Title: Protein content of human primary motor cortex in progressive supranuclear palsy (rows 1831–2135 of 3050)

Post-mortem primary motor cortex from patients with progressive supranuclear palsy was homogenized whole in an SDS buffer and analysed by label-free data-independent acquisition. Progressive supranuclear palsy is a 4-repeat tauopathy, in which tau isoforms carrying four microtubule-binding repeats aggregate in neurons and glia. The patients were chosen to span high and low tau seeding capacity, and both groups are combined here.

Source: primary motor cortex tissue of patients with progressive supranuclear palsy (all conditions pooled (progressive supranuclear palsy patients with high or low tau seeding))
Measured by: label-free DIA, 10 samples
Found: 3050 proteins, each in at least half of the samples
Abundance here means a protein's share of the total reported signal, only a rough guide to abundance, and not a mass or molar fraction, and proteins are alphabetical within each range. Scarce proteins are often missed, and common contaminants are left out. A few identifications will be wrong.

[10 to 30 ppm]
ABHD11 (sn-1-specific diacylglycerol lipase ABHD11); ACADSB (Short/branched chain specific acyl-CoA dehydrogenase, mitochondrial); ACSS1 (Acetyl-coenzyme A synthetase 2-like, mitochondrial); ADGRL1 (Adhesion G protein-coupled receptor L1); ADO (2-aminoethanethiol dioxygenase); ADPRS (ADP-ribosylhydrolase ARH3); AGK (Acylglycerol kinase, mitochondrial); AHSA1 (Activator of 90 kDa heat shock protein ATPase homolog 1); AK2 (Adenylate kinase 2, mitochondrial); ALDH3A2 (Aldehyde dehydrogenase family 3 member A2); ANK1 (Ankyrin-1); ANKRD29 (Ankyrin repeat domain-containing protein 29); ANKRD34A (Ankyrin repeat domain-containing protein 34A); ANKS1B (Ankyrin repeat and sterile alpha motif domain-containing protein 1B); ANXA4 (Annexin A4); APBA2 (Amyloid-beta A4 precursor protein-binding family A member 2).
APC (Adenomatous polyposis coli protein); APOA1 (Apolipoprotein A-I); ARFGEF3 (Brefeldin A-inhibited guanine nucleotide-exchange protein 3); ARHGAP1 (Rho GTPase-activating protein 1); ARHGAP44 (Rho GTPase-activating protein 44); ARHGEF7 (Rho guanine nucleotide exchange factor 7); ARPC3 (Actin-related protein 2/3 complex subunit 3); ASS1 (Argininosuccinate synthase); ATAD1 (Outer mitochondrial transmembrane helix translocase); ATAD3A (ATPase family AAA domain-containing protein 3A); ATXN10 (Ataxin-10); B2M (Beta-2-microglobulin); BAALC (Brain and acute leukemia cytoplasmic protein); BCAP31 (B-cell receptor-associated protein 31); BDH2 (Dehydrogenase/reductase SDR family member 6); BRAF (Serine/threonine-protein kinase B-raf).
C11orf68 (UPF0696 protein C11orf68); C1QL3 (Complement C1q-like protein 3); CABP1 (Calcium-binding protein 1); CALD1 (Caldesmon); CAMSAP3 (Calmodulin-regulated spectrin-associated protein 3); CAPS (Calcyphosin); CARS1 (Cysteine--tRNA ligase, cytoplasmic); CBX3 (Chromobox protein homolog 3); CCDC88A (Girdin); CD82 (CD82 antigen); CDC42BPB (Serine/threonine-protein kinase MRCK beta); CEND1 (Cell cycle exit and neuronal differentiation protein 1); CEP41 (Centrosomal protein of 41 kDa); CFH (Complement factor H); CHORDC1 (Cysteine and histidine-rich domain-containing protein 1); CKAP4 (Cytoskeleton-associated protein 4).
CLASP1 (CLIP-associating protein 1); CLINT1 (Clathrin interactor 1); CMPK2 (UMP-CMP kinase 2, mitochondrial); COASY (Bifunctional coenzyme A synthase); COMMD6 (COMM domain-containing protein 6); COMT (Catechol O-methyltransferase); COPB2 (Coatomer subunit beta'); COPS2 (COP9 signalosome complex subunit 2); COPS5 (COP9 signalosome complex subunit 5); CPNE3 (Copine-3); CRTC3 (CREB-regulated transcription coactivator 3); CTNND1 (Catenin delta-1); DAAM2 (Disheveled-associated activator of morphogenesis 2); DBT (Lipoamide acyltransferase component of branched-chain alpha-keto acid dehydrogenase complex, mitochondrial); DCTN6 (Dynactin subunit 6); DDOST (Dolichyl-diphosphooligosaccharide--protein glycosyltransferase 48 kDa subunit).
DDX5 (Probable ATP-dependent RNA helicase DDX5); DIRAS2 (GTP-binding protein Di-Ras2); DNAJA1 (DnaJ homolog subfamily A member 1); DNM2 (Dynamin-2); DPP3 (Dipeptidyl peptidase 3); DTD1 (D-aminoacyl-tRNA deacylase 1); DTX3 (Probable E3 ubiquitin-protein ligase DTX3); DYNC1I1 (Cytoplasmic dynein 1 intermediate chain 1); ECI1 (Enoyl-CoA delta isomerase 1, mitochondrial); ECI2 (Enoyl-CoA delta isomerase 2); EHD2 (EH domain-containing protein 2); EIF1B (Eukaryotic translation initiation factor 1b); EIF2S1 (Eukaryotic translation initiation factor 2 subunit 1); EIF3F (Eukaryotic translation initiation factor 3 subunit F); EIF4A2 (Eukaryotic initiation factor 4A-II); EIF4G1 (Eukaryotic translation initiation factor 4 gamma 1).
EIF4G2 (Eukaryotic translation initiation factor 4 gamma 2); EIF4G3 (Eukaryotic translation initiation factor 4 gamma 3); EIF6 (Eukaryotic translation initiation factor 6); ELAVL3 (ELAV-like protein 3); ELAVL4 (ELAV-like protein 4); EML2 (Echinoderm microtubule-associated protein-like 2); EPHA4 (Ephrin type-A receptor 4); EPN2 (Epsin-2); ERICH3 (Glutamate-rich protein 3); EXOC7 (Exocyst complex component 7); FAM221A (Protein FAM221A); FARP1 (FERM, ARHGEF and pleckstrin domain-containing protein 1); FIS1 (Mitochondrial fission 1 protein); FKBP15 (FK506-binding protein 15); FN3KRP (Ketosamine-3-kinase); FOXK1 (Forkhead box protein K1).
GAB1 (GRB2-associated-binding protein 1); GABRB3 (Gamma-aminobutyric acid receptor subunit beta-3); GGT7 (Glutathione hydrolase 7); GK (Glycerol kinase); GLCCI1 (Glucocorticoid-induced transcript 1 protein); GLTP (Glycolipid transfer protein); GORASP2 (Golgi reassembly-stacking protein 2); GPRC5B (G-protein coupled receptor family C group 5 member B); GPRIN3 (G protein-regulated inducer of neurite outgrowth 3); GRIA3 (Glutamate receptor 3); GRN (Progranulin); GSK3A (Glycogen synthase kinase-3 alpha); GSTK1 (Glutathione S-transferase kappa 1); GUCY1B1 (Guanylate cyclase soluble subunit beta-1); H2AZ1 (Histone H2A.Z); HDGFL3 (Hepatoma-derived growth factor-related protein 3).
HNRNPF (Heterogeneous nuclear ribonucleoprotein F); HTRA2 (Serine protease HTRA2, mitochondrial); HYI (Putative hydroxypyruvate isomerase); IGFBP2 (Insulin-like growth factor-binding protein 2); IKBKG (NF-kappa-B essential modulator); IMPDH2 (Inosine-5'-monophosphate dehydrogenase 2); INPP1 (Inositol polyphosphate 1-phosphatase); INPP4A (Inositol polyphosphate-4-phosphatase type I A); ITGB1 (Integrin beta-1); ITPK1 (Inositol-tetrakisphosphate 1-kinase); JCAD (Junctional cadherin 5-associated protein); JUP (Junction plakoglobin); KCNC3 (Voltage-gated potassium channel KCNC3); KCTD16 (BTB/POZ domain-containing protein KCTD16); KHDRBS1 (KH domain-containing, RNA-binding, signal transduction-associated protein 1); KIAA1671 (Uncharacterized protein KIAA1671).
KPNA3 (Importin subunit alpha-4); LAMA5 (Laminin subunit alpha-5); LARP1 (La-related protein 1); LMAN2 (Vesicular integral-membrane protein VIP36); LRRC40 (Leucine-rich repeat-containing protein 40); LRRC57 (Leucine-rich repeat-containing protein 57); LUM (Lumican); LYPLA2 (Acyl-protein thioesterase 2); MAGI3 (Membrane-associated guanylate kinase, WW and PDZ domain-containing protein 3); MAP7D2 (MAP7 domain-containing protein 2); MECR (Enoyl-[acyl-carrier-protein] reductase, mitochondrial); MEGF10 (Multiple epidermal growth factor-like domains protein 10); METTL26 (Methyltransferase-like 26); MGMT (Methylated-DNA--protein-cysteine methyltransferase); MICOS13 (MICOS complex subunit MIC13); MLEC (Malectin).
MMAB (Corrinoid adenosyltransferase MMAB); MPC2 (Mitochondrial pyruvate carrier 2); MRAS (Ras-related protein M-Ras); MTAP (S-methyl-5'-thioadenosine phosphorylase); MTURN (Maturin); MTX2 (Metaxin-2); MUSTN1 (Musculoskeletal embryonic nuclear protein 1); MYH11 (Myosin-11); MYO1D (Unconventional myosin-Id); NAA10 (N-alpha-acetyltransferase 10); NAGK (N-acetyl-D-glucosamine kinase); NCKIPSD (NCK-interacting protein with SH3 domain); NDUFB5 (NADH dehydrogenase [ubiquinone] 1 beta subcomplex subunit 5, mitochondrial); NECAB1 (N-terminal EF-hand calcium-binding protein 1); NECAB2 (N-terminal EF-hand calcium-binding protein 2); NFU1 (NFU1 iron-sulfur cluster scaffold homolog, mitochondrial).
NIPSNAP3A (Protein NipSnap homolog 3A); NME1 (Nucleoside diphosphate kinase A); NPC1 (NPC intracellular cholesterol transporter 1); NPLOC4 (Nuclear protein localization protein 4 homolog); NPTXR (Neuronal pentraxin receptor); NRXN1 (Neurexin-1); NT5DC3 (5'-nucleotidase domain-containing protein 3); NT5E (5'-nucleotidase); NUDCD3 (NudC domain-containing protein 3); NUMBL (Numb-like protein); NUP153 (Nuclear pore complex protein Nup153); OAT (Ornithine aminotransferase, mitochondrial); OSBP (Oxysterol-binding protein 1); OSBPL8 (Oxysterol-binding protein-related protein 8); PACSIN2 (Protein kinase C and casein kinase substrate in neurons protein 2); PAK3 (Serine/threonine-protein kinase PAK 3).
PALLD (Palladin); PANK4 (4'-phosphopantetheine phosphatase); PCBP3 (Poly(rC)-binding protein 3); PCDH17 (Protocadherin-17); PDCD6 (Programmed cell death protein 6); PDE1C (Dual specificity calcium/calmodulin-dependent 3',5'-cyclic nucleotide phosphodiesterase 1C); PDE2A (cGMP-dependent 3',5'-cyclic phosphodiesterase); PDIA4 (Protein disulfide-isomerase A4); PDK2 ([Pyruvate dehydrogenase (acetyl-transferring)] kinase isozyme 2, mitochondrial); PF4 (Platelet factor 4); PGRMC2 (Membrane-associated progesterone receptor component 2); PIH1D1 (PIH1 domain-containing protein 1); PITHD1 (PITH domain-containing protein 1); PJA2 (E3 ubiquitin-protein ligase Praja-2); PLAAT3 (Phospholipase A and acyltransferase 3); PLCD3 (1-phosphatidylinositol 4,5-bisphosphate phosphodiesterase delta-3).
PLCG1 (1-phosphatidylinositol 4,5-bisphosphate phosphodiesterase gamma-1); PLCL1 (Inactive phospholipase C-like protein 1); PLCL2 (Inactive phospholipase C-like protein 2); POR (NADPH--cytochrome P450 reductase); PPIL1 (Peptidyl-prolyl cis-trans isomerase-like 1); PPP1R21 (Protein phosphatase 1 regulatory subunit 21); PPP2CA (Serine/threonine-protein phosphatase 2A catalytic subunit alpha isoform); PPP2R5D (Serine/threonine-protein phosphatase 2A 56 kDa regulatory subunit delta isoform); PRKACB (cAMP-dependent protein kinase catalytic subunit beta); PRKAG1 (5'-AMP-activated protein kinase subunit gamma-1); PRKAR1B (cAMP-dependent protein kinase type I-beta regulatory subunit); PRMT5 (Protein arginine N-methyltransferase 5); PRUNE2 (Protein prune homolog 2); PSMA4 (Proteasome subunit alpha type-4); PSMD11 (26S proteasome non-ATPase regulatory subunit 11); PSMD13 (26S proteasome non-ATPase regulatory subunit 13).
PSMD14 (26S proteasome non-ATPase regulatory subunit 14); PTK2B (Protein-tyrosine kinase 2-beta); PTPN23 (Tyrosine-protein phosphatase non-receptor type 23); PUM1 (Pumilio homolog 1); PURB (Transcriptional regulator protein Pur-beta); RAB21 (Ras-related protein Rab-21); RAB4B (Ras-related protein Rab-4B); RABEPK (Rab9 effector protein with kelch motifs); RANBP3 (Ran-binding protein 3); RANGRF (Ran guanine nucleotide release factor); RAPH1 (Ras-associated and pleckstrin homology domains-containing protein 1); RBBP4 (Histone-binding protein RBBP4); RBFOX1 (RNA binding protein fox-1 homolog 1); RBM12 (RNA-binding protein 12); RBM4B (RNA-binding protein 4B); RDH11 (Retinol dehydrogenase 11).
RIMBP2 (RIMS-binding protein 2); RIMS3 (Regulating synaptic membrane exocytosis protein 3); RING1 (E3 ubiquitin-protein ligase RING1); RNPEP (Aminopeptidase B); RO60 (RNA-binding protein RO60); RPL10 (Large ribosomal subunit protein uL16); RPL15 (Large ribosomal subunit protein eL15); RPL26 (Large ribosomal subunit protein uL24); RPL27 (Large ribosomal subunit protein eL27); RPL27A (Large ribosomal subunit protein uL15); RPL3 (Large ribosomal subunit protein uL3); RPL30 (Large ribosomal subunit protein eL30); RPS26 (Small ribosomal subunit protein eS26); RPS27 (Small ribosomal subunit protein eS27); RPS9 (Small ribosomal subunit protein uS4); SACM1L (Phosphatidylinositol-3-phosphatase SAC1).
SAFB2 (Scaffold attachment factor B2); SCAMP3 (Secretory carrier-associated membrane protein 3); SCYL1 (N-terminal kinase-like protein); SDR39U1 (Epimerase family protein SDR39U1); SERPINA3 (Alpha-1-antichymotrypsin); SH3RF1 (E3 ubiquitin-protein ligase SH3RF1); SHTN1 (Shootin-1); SKP1 (S-phase kinase-associated protein 1); SNAPIN (SNARE-associated protein Snapin); SNRPF (Small nuclear ribonucleoprotein F); SNTB1 (Beta-1-syntrophin); SPOCK1 (Testican-1); SPTBN4 (Spectrin beta chain, non-erythrocytic 4); SRM (Spermidine synthase); SRR (Serine racemase); STAMBP (STAM-binding protein).
STAT1 (Signal transducer and activator of transcription 1-alpha/beta); STK39 (STE20/SPS1-related proline-alanine-rich protein kinase); STMN3 (Stathmin-3); STRN (Striatin); SULT4A1 (Sulfotransferase 4A1); SYNPO2 (Synaptopodin-2); TBC1D17 (TBC1 domain family member 17); TBC1D4 (TBC1 domain family member 4); TBCD (Tubulin-specific chaperone D); TCEAL6 (Transcription elongation factor A protein-like 6); TFE3 (Transcription factor E3); TFRC (Transferrin receptor protein 1); THSD7A (Thrombospondin type-1 domain-containing protein 7A); THTPA (Thiamine-triphosphatase); TMED7 (Transmembrane emp24 domain-containing protein 7); TMEM11 (Transmembrane protein 11, mitochondrial).
TMEM30A (Cell cycle control protein 50A); TNPO1 (Transportin-1); TNRC6B (Trinucleotide repeat-containing gene 6B protein); TOR1AIP1 (Torsin-1A-interacting protein 1); TPR (Nucleoprotein TPR); TSFM (Elongation factor Ts, mitochondrial); TTBK1 (Tau-tubulin kinase 1); TTC7B (Tetratricopeptide repeat protein 7B); TWF2 (Twinfilin-2); TXNDC12 (Thioredoxin domain-containing protein 12); TXNRD2 (Thioredoxin reductase 2, mitochondrial); UBA6 (Ubiquitin-like modifier-activating enzyme 6); UBXN6 (UBX domain-containing protein 6); UGGT1 (UDP-glucose:glycoprotein glucosyltransferase 1); USP7 (Ubiquitin carboxyl-terminal hydrolase 7); UVRAG (UV radiation resistance-associated gene protein).
VPS11 (Vacuolar protein sorting-associated protein 11 homolog); VPS52 (Vacuolar protein sorting-associated protein 52 homolog); VTN (Vitronectin); VWA1 (von Willebrand factor A domain-containing protein 1); VWC2 (Brorin); WDR47 (WD repeat-containing protein 47); XPNPEP1 (Xaa-Pro aminopeptidase 1); XPO1 (Exportin-1); XRCC5 (X-ray repair cross-complementing protein 5); ZC2HC1A (Zinc finger C2HC domain-containing protein 1A).

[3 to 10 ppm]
AGAP2 (Arf-GAP with GTPase, ANK repeat and PH domain-containing protein 2); CLSTN1 (Calsyntenin-1); DCUN1D1 (DCN1-like protein 1); MACROD1 (ADP-ribose glycohydrolase MACROD1); SEMA7A (Semaphorin-7A); SLC25A25 (Mitochondrial adenyl nucleotide antiporter SLC25A25); TESC (Calcineurin B homologous protein 3).